**ap2b1 (AP complex subunit beta), Xenopus tropicalis [F6X9S1]**

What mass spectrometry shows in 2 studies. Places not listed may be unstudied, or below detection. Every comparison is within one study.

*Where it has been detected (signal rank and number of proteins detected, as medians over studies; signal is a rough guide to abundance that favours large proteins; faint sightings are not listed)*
- toe tip | rank 660 of 2300 (1 study)
- back skin | rank 690 of 2100 (1 study)
- toe tip with claw | rank 760 of 2100 (1 study)
- embryo | rank 1200 of 1900 (1 study)